# Homo sapiens DNTTIP1 (Deoxynucleotidyltransferase terminal-interacting protein 1) (entries 1 to 191 of 383)

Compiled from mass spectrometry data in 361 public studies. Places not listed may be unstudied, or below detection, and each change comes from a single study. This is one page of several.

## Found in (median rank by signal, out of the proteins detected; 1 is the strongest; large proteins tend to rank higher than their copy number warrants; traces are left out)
  NCI-H660 cells: rank 1600 of 9500 (1 study)
  KM12 cells: rank 1800 of 6700 (1 study)
  LM2 cells: rank 2000 of 7400 (1 study)
  VL-17A cells: rank 2100 of 6100 (1 study)
  OCI-AML3 cells: rank 1700 of 4100 (3 studies, 1300 to 4000)
  MO3.13 cells: rank 1200 of 1700 (1 study)
  skin tumor: rank 2300 of 6500 (1 study)
  CD8+ CAR-T cells: rank 2300 of 6400 (1 study)
  prostate tumor orthograft (Homo sapiens with Mus musculus): rank 1600 of 3100 (1 study)
  CD4+CCR6+ T cells: rank 2100 of 5000 (1 study)
  prostate cancer cells: rank 3000 of 9600 (1 study)
  RH36 cells: rank 2000 of 4300 (1 study)
  fibroblasts (Homo sapiens with Murine respirovirus): rank 2600 of 7300 (1 study)
  AsPC-1 cells: rank 2200 of 5300 (2 studies, 1700 to 2700)
  T-ALL cells: rank 2700 of 7500 (1 study)
  OCI-Ly1 cells: rank 2800 of 7900 (1 study)
  KYSE-270 cells: rank 2900 of 8300 (1 study)
  CD4+ CAR-T cells: rank 2300 of 5100 (1 study)
  mammary xenograft tumor (Homo sapiens with Mus musculus): rank 2900 of 8100 (1 study)
  JJN-3 cells: rank 3000 of 8400 (1 study)
  cancer cell lines: rank 2700 of 6900 (2 studies, 2200 to 3300)
  leukemic stem/progenitor cells: rank 2900 of 7800 (1 study)
  HMC3 cells: rank 3000 of 8100 (2 studies, 2300 to 3600)
  ABC-1 cells: rank 1900 of 3300 (1 study)
  NCI-H929 cells: rank 3100 of 8500 (1 study)
  HLE-B3 cells: rank 2300 of 4600 (1 study)
  neutrophils: rank 2100 of 3800 (2 studies, 960 to 3200)
  choroid plexus organoids: rank 2700 of 6300 (1 study)
  EBC-1 cells: rank 2900 of 7100 (1 study)
  HaCaT cells (Homo sapiens with Human alphaherpesvirus 1): rank 2600 of 5800 (1 study)
  mobilized peripheral blood CD34+ cells: rank 3100 of 8300 (1 study)
  ARPE-19 cells: rank 3200 of 8300 (1 study)
  A431 cells: rank 3100 of 7900 (3 studies, 3000 to 3400)
  Mast97 cells: rank 3300 of 8700 (1 study)
  TIG-3 cells: rank 2900 of 6700 (1 study)
  HL-60 cells: rank 2700 of 5600 (2 studies, 2500 to 2900)
  BT-20 cells: rank 3300 of 8100 (1 study)
  MCF7 and T47D cells: rank 3100 of 7400 (1 study)
  MFM223 and MDA-MB-231 cells: rank 3000 of 6900 (1 study)
  SNU-423 cells: rank 3000 of 6600 (1 study)
  blastocyst: rank 2800 of 5800 (1 study)
  ME-1 cells: rank 2800 of 5800 (1 study)
  fibroblasts (Homo sapiens with Human betaherpesvirus 5): rank 3100 of 6900 (1 study)
  Kasumi-1 cells: rank 2600 of 5000 (2 studies, 2600 to 2700)
  NB4 cells: rank 2600 of 4900 (2 studies, 2200 to 3000)
  PC-3 cells: rank 3200 of 7500 (5 studies, 2600 to 4900)
  U1 cells (Homo sapiens with Human immunodeficiency virus 1): rank 3000 of 6400 (1 study)
  iPSC-derived cardioids: rank 2600 of 4600 (1 study)
  SK-MEL-147 cells: rank 3400 of 8000 (1 study)
  CHME3 cells: rank 2300 of 3800 (1 study)
  D283 Med cells: rank 3700 of 9600 (1 study)
  OCI-AML2 cells: rank 2800 of 5200 (2 studies, 2300 to 3200)
  EA.hy926 cells: rank 3400 of 7900 (2 studies, 3100 to 3700)
  HT-1080 cells: rank 3500 of 8500 (2 studies, 3200 to 3800)
  SU.86.86 cells: rank 3400 of 7900 (1 study)
  N/TERT-1 keratinocytes: rank 3200 of 6900 (1 study)
  OVCAR-8 cells: rank 3100 of 6600 (1 study)
  MOLT-4 cells: rank 2900 of 5600 (2 studies, 2600 to 3200)
  HFFF-TERT fibroblasts (Homo sapiens with Human betaherpesvirus 5): rank 3200 of 7000 (2 studies, 2100 to 4300)
  AML cells: rank 3000 of 5800 (2 studies, 2900 to 3000)
  T cells: rank 2800 of 5100 (1 study)
  cervical squamous cell carcinoma cells: rank 3100 of 6300 (1 study)
  MD55A3 cells: rank 3400 of 7700 (1 study)
  MIA PaCa-2 cells: rank 3200 of 6900 (4 studies, 2900 to 4400)
  Hep3B2.1-7 cells: rank 3200 of 6600 (1 study)
  NCI-H1975 cells: rank 3500 of 7900 (1 study)
  peripheral blood AML blasts: rank 3000 of 5500 (1 study)
  MCF-7 cells: rank 3400 of 7300 (14 studies, middle half 2900 to 3500)
  Hs 578T cells: rank 3000 of 5800 (1 study)
  lymphoma cell lines: rank 3900 of 9100 (1 study)
  PSN1 cells: rank 3800 of 8900 (1 study)
  Merkel cell carcinoma xenograft tumor (Homo sapiens with Mus musculus): rank 4200 of 11000 (1 study)
  THP-1 cells: rank 3200 of 6100 (10 studies, middle half 2900 to 3300)
  peripheral blood leukemia cells: rank 3000 of 5500 (1 study)
  MEG-01 cells: rank 3500 of 7300 (2 studies, 3300 to 3600)
  BeWo b30 cells: rank 2600 of 4000 (1 study)
  MAST109 cells: rank 3800 of 8700 (1 study)
  PL-21 cells: rank 3100 of 5700 (1 study)
  CD4+ T cells: rank 3600 of 7700 (2 studies, 3300 to 4000)
  HK-2 cells (Homo sapiens with Severe acute respiratory syndrome coronavirus 2): rank 2700 of 4300 (1 study)
  GSC456 glioblastoma stem cells: rank 3400 of 7000 (1 study)
  TEX cells: rank 3400 of 6800 (1 study)
  iPSC-derived cardiomyocytes: rank 4300 of 11000 (1 study)
  Huh7 cells (Homo sapiens with Severe acute respiratory syndrome coronavirus 2): rank 3600 of 7600 (1 study)
  pericytes (Homo sapiens with Severe acute respiratory syndrome coronavirus 2): rank 3400 of 6500 (1 study)
  HSMM-C3 cells: rank 2700 of 4100 (1 study)
  EGI-1 cells: rank 3200 of 5800 (1 study)
  SW480 cells: rank 3700 of 7900 (5 studies, 2800 to 4200)
  HK-2 cells: rank 2900 of 4600 (2 studies, 2800 to 2900)
  ML-2 cells: rank 3200 of 5800 (1 study)
  SEM cells: rank 3800 of 8100 (1 study)
  KCNR cells: rank 4000 of 8700 (1 study)
  SW1990 cells: rank 3600 of 7000 (1 study)
  22Rv1 cells: rank 3300 of 6100 (2 studies, 2800 to 3900)
  testis: rank 3200 of 5700 (1 study)
  BLM cells: rank 3800 of 7700 (1 study)
  MOLM-13 cells: rank 3700 of 7600 (2 studies, 3500 to 4000)
  MDA-MB-231 cells: rank 3500 of 6400 (14 studies, middle half 3000 to 4000)
  pericytes (Homo sapiens with Human immunodeficiency virus 1 with Severe acute respiratory syndrome coronavirus 2): rank 3500 of 6500 (1 study)
  HT-29 cells: rank 4000 of 8300 (4 studies, 3100 to 5800)
  MelJuSo cells: rank 3600 of 6700 (1 study)
  293T cells: rank 3800 of 7600 (1 study)
  RD cells: rank 3800 of 7700 (2 studies, 2400 to 5200)
  pericytes: rank 3500 of 6500 (1 study)
  U937 cells: rank 3300 of 5800 (5 studies, 1400 to 4000)
  OCI-AML5 cells: rank 3400 of 5900 (1 study)
  pancreatic cancer cells: rank 3400 of 5900 (2 studies, 2100 to 4600)
  MEL202 R625G-DEG cells: rank 3900 of 7900 (1 study)
  LNCaP cells: rank 3800 of 7600 (2 studies, 3300 to 4400)
  Caco-2 cells: rank 3800 of 7400 (1 study)
  telencephalic organoids: rank 3400 of 5900 (1 study)
  HAP1 cells: rank 3800 of 7200 (8 studies, middle half 3200 to 4300)
  293T cells (Homo sapiens with Severe acute respiratory syndrome coronavirus 2): rank 3900 of 7600 (1 study)
  COR-L24 cells: rank 4100 of 8500 (1 study)
  KG-1a cells: rank 3400 of 6000 (1 study)
  THP-1 macrophages (Homo sapiens with Vaccinia virus): rank 3800 of 7200 (1 study)
  Caco-2 cells (Homo sapiens with Severe acute respiratory syndrome coronavirus 2): rank 3500 of 6100 (2 studies, 3200 to 3800)
  HFFF-TERT fibroblasts: rank 3700 of 6900 (2 studies, 3500 to 3900)
  RC-K8 cells: rank 4000 of 7800 (1 study)
  HaCaT cells: rank 4100 of 8400 (3 studies, 2500 to 4600)
  OPM-2 cells: rank 4100 of 8100 (1 study)
  naive T cells: rank 3300 of 5400 (1 study)
  Jurkat cells: rank 3900 of 7500 (7 studies, 3600 to 5600)
  Ramos cells: rank 3800 of 6700 (2 studies, 3300 to 4200)
  dermal microvascular endothelial cells: rank 3700 of 6700 (2 studies, 3500 to 4000)
  A375 cells: rank 3900 of 7400 (6 studies, 810 to 4500)
  HFFF-TERT fibroblasts (Homo sapiens with human cytomegalovirus): rank 3900 of 7300 (1 study)
  MM.1S cells: rank 3900 of 7100 (2 studies, 3700 to 4100)
  1321N1 cells: rank 4800 of 11000 (1 study)
  ovarian clear cell carcinoma cells: rank 3600 of 6100 (1 study)
  LP-1 cells: rank 4200 of 8100 (1 study)
  embryonic stem cells: rank 4400 of 9300 (2 studies, 2900 to 5900)
  HFFF-TERT fibroblasts (Homo sapiens with Vaccinia virus): rank 3800 of 6900 (2 studies, 3700 to 4000)
  SW620 cells: rank 4000 of 7300 (2 studies, 3600 to 4300)
  dermal fibroblasts: rank 3500 of 5700 (1 study)
  U2OS cells: rank 4000 of 7600 (7 studies, 3100 to 5300)
  peripheral blood mononuclear cells: rank 3600 of 6100 (4 studies, 3300 to 3900)
  LPS141 cells: rank 4200 of 8200 (1 study)
  Calu-3 cells: rank 4000 of 7400 (2 studies, 3500 to 4600)
  HEL92.1.7 cells: rank 3600 of 5800 (1 study)
  KM12SM cells: rank 3800 of 6700 (1 study)
  breast tumor: rank 3300 of 4900 (1 study)
  MCF10A cells: rank 4200 of 7800 (2 studies, 3000 to 5300)
  DAOY cells: rank 3900 of 7000 (1 study)
  luminal progenitor cells: rank 3600 of 5800 (1 study)
  MRC-5 cells (Homo sapiens with Simian adenovirus Y25 with Severe acute respiratory syndrome coronavirus 2): rank 3600 of 5900 (1 study)
  MRC-5 cells: rank 3600 of 5900 (1 study)
  NCI-H1568 cells: rank 4000 of 7200 (1 study)
  WM239A cells: rank 4000 of 7100 (1 study)
  HUVEC: rank 4000 of 7300 (2 studies, 3300 to 4800)
  lung: rank 4700 of 9800 (2 studies)
  Huh7 cells (Homo sapiens with SARS coronavirus): rank 3800 of 6500 (1 study)
  PLB-985 cells: rank 3700 of 5900 (1 study)
  fibroblasts: rank 4100 of 7300 (3 studies, 2600 to 4400)
  iPSC-derived microglia: rank 3900 of 6700 (2 studies, 3100 to 4800)
  HCT116 cells: rank 4000 of 6900 (14 studies, middle half 3400 to 4300)
  Panc-1 cells: rank 3900 of 6600 (5 studies, 1600 to 5100)
  HEK293T cells: rank 4300 of 8000 (10 studies, middle half 3100 to 5200)
  EOL-1 cells: rank 3700 of 5900 (1 study)
  NCI-H2030 cells: rank 3800 of 6200 (1 study)
  THP-1 macrophages: rank 3600 of 5500 (3 studies, 3200 to 3800)
  Mono-Mac-6 cells: rank 3800 of 6000 (1 study)
  hCMEC/D3 cells: rank 3600 of 5500 (2 studies, 2200 to 5000)
  gastric cancer cell lines: rank 4300 of 7500 (1 study)
  SNU-C5 cells (Homo sapiens with Escherichia coli): rank 4700 of 9100 (1 study)
  glioma stem cells: rank 4600 of 8500 (2 studies, 3700 to 5400)
  CD34+ hematopoietic stem/progenitor cells: rank 4100 of 7000 (1 study)
  trophectoderm-like cells: rank 4600 of 8600 (1 study)
  KM12C cells: rank 4100 of 6800 (1 study)
  SNU-C5 cells: rank 4400 of 8000 (1 study)
  NALM-6 cells: rank 4500 of 8100 (1 study)
  Huh7 cells: rank 4500 of 8200 (5 studies, 3600 to 5600)
  MM6 cells: rank 3800 of 5900 (1 study)
  HMy2.C1R cells: rank 4400 of 7700 (1 study)
  UT-7 cells: rank 3800 of 5900 (1 study)
  fibroblasts (Homo sapiens with human cytomegalovirus): rank 4100 of 6600 (1 study)
  A2780 cells: rank 4300 of 7300 (1 study)
  KG-1 cells: rank 3900 of 6000 (1 study)
  SK-N-BE(2) cells: rank 4400 of 7600 (1 study)
  SET-2 cells: rank 3900 of 5900 (1 study)
  SH-SY5Y cells: rank 4700 of 8700 (7 studies, 2300 to 5900)
  ovarian tumor: rank 4800 of 8900 (1 study)
  AMO-1 cells: rank 3600 of 5300 (1 study)
  breast: rank 3900 of 5900 (1 study)
  urothelial cells: rank 4400 of 7500 (1 study)
  SIG-M5 cells: rank 3900 of 5800 (1 study)
  memory T cells: rank 3800 of 5500 (1 study)
  SD-1 cells: rank 3800 of 5700 (1 study)
  Huh7 cells (Homo sapiens with MERS coronavirus): rank 4200 of 6900 (1 study)
  osteosarcoma cells: rank 4300 of 7100 (1 study)
  OECM-1 cells: rank 4200 of 6700 (1 study)